Title: rpl-37A, Large ribosomal subunit protein eL43, Caenorhabditis elegans

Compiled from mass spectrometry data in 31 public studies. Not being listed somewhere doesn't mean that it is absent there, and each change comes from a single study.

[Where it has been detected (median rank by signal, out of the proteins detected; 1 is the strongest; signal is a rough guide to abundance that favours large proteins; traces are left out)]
whole body: #130 of 5100 (8 studies, middle half 77 to 210)
adult worm: #97 of 2100 (1 study)
gravid adult: #150 of 3400 (1 study)
young adult: #200 of 4900 (3 studies, 93 to 700)
L4 larva: #190 of 3800 (2 studies, 180 to 210)
larva: #250 of 3300 (1 study)
germline: #150 of 720 (1 study)
gonad: #310 of 2700 (1 study)
whole organism: #390 of 4100 (6 studies, 110 to 760)
embryo: #290 of 1900 (1 study)
intestine: #370 of 1800 (1 study)
whole worm: #350 of 1400 (1 study)
whole animal: #650 of 4700 (4 studies, 360 to 710)
dauer larva: #660 of 3100 (1 study)

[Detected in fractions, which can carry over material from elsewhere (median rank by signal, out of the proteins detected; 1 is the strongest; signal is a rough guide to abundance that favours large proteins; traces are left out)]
L4 larva, mitochondria: #140 of 5900 (1 study)
whole-animal lysate, insoluble fraction: #260 of 2700 (1 study)
whole-animal lysate, soluble fraction: #400 of 4000 (1 study)
whole animal, polysomes: #400 of 2900 (1 study)
whole animal, insoluble fraction: #660 of 3900 (1 study)

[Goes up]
L3 larvae (exiting dauer) vs dauer larvae, in whole daf-2(e1370) mutant Caenorhabditis elegans larvae: 8.8-fold (n=3)
added Hsp16.2 vs no added chaperone, in insoluble fraction of lysate from non-synchronized hsp-17 deletion Caenorhabditis elegans heated at 37 °C: 3.3-fold (n=4)

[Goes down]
adult day 10 vs adult day 1, in single whole adult Caenorhabditis elegans worms: 4.6-fold (n=10)
adult day 5 vs adult day 1, in single whole adult Caenorhabditis elegans worms: 3.3-fold (n=11)
day 5 vs day 1 of adulthood, wild type, in whole adult C. elegans worms: 3.4-fold (n=4)
day 15 vs day 1 of adulthood, wild type, in whole adult C. elegans worms: 4.1-fold (n=4)
adult day 12 vs adult day 2, both control RNAi, in whole adult Caenorhabditis elegans worms fed E. coli HT115: 3.1-fold (n=5)